Nuclear envelope morphology protein 1 (NEM1) in Saccharomyces cerevisiae

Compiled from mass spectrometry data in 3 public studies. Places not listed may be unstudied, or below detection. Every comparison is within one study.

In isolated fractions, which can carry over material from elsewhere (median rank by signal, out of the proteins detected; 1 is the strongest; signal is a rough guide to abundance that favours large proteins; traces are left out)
- cultured cells, ER membranes, Rtn1 immunoisolation: rank 510 of 2300 (1 study)
- cultured cells, ER membranes, Elo3 immunoisolation: rank 490 of 2100 (1 study)

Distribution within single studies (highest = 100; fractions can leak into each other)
- fractions of cultured cells: ER membranes, Rtn1 immunoisolation 100, carbonate-washed membranes 18, crude membranes 7, whole 6

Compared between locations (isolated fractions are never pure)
- Saccharomyces cerevisiae cells expressing Elo3 bait grown in SCD complete medium; Elo3-isolated ER membranes vs whole cell lysate: 26-fold higher (n=3)
- Saccharomyces cerevisiae cells expressing Rtn1 bait grown in SCD complete medium; Rtn1-isolated ER membranes vs whole cell lysate: 22-fold higher (n=3)

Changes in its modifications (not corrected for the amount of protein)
- S195 phosphorylation (P38757): Saccharomyces cerevisiae wild-type cells grown in synthetic dextrose complete medium; nitrogen starvation vs exponential growth, wild type: 1.9-fold lower (n=6)
- S288 phosphorylation (P38757): Saccharomyces cerevisiae cells grown in synthetic dextrose complete medium; rapamycin for 1 h vs untreated, in npr1 deletion cells: 28-fold lower (n=3)